## Caenorhabditis elegans CELE_Y71G12B.6 (NAD(P)-binding domain-containing protein)

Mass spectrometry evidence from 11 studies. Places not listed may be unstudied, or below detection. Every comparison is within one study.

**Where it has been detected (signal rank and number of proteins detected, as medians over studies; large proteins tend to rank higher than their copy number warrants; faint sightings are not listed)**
  larva | no. 500 of 3300 (1 study)
  dauer larva | no. 730 of 3100 (1 study)
  young adult | no. 1300 of 5200 (2 studies, 680 to 1800)
  whole body | no. 1500 of 4900 (4 studies, 780 to 2100)
  whole organism | no. 1700 of 4100 (2 studies, 1600 to 1800)

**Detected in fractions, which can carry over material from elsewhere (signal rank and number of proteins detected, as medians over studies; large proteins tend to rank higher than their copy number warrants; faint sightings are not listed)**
  whole-animal lysate, soluble fraction | no. 1100 of 4000 (1 study)

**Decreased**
  UV-B (60 mJ/cm2, 6 h) vs mock treatment [whole L1 larvae of Caenorhabditis elegans (wild type N2)]: 2.5-fold (n=5)
  UV-B (60 mJ/cm2, 6 h) vs mock treatment [whole L1 larvae of Caenorhabditis elegans lin-52(n771) mutants]: 2.6-fold (n=5)
  added Hsp17 vs no added chaperone [soluble fraction of lysate from non-synchronized hsp-17 deletion Caenorhabditis elegans heated at 37 °C]: 2.4-fold (n=4)
  added Sip1 vs no added chaperone [insoluble fraction of lysate from non-synchronized hsp-17 deletion Caenorhabditis elegans heated at 37 °C]: 3-fold (n=4)
  day 5 vs day 1 of adulthood, wild type [whole adult C. elegans worms]: 1.6-fold (n=4)
  day 15 vs day 1 of adulthood, wild type [whole adult C. elegans worms]: 1.7-fold (n=4)
  cisplatin (300 ug/ml, 6 h) vs untreated, in sek-1 mutants [1-day-old adult Caenorhabditis elegans sek-1 mutant worms]: 1.3-fold (n=4)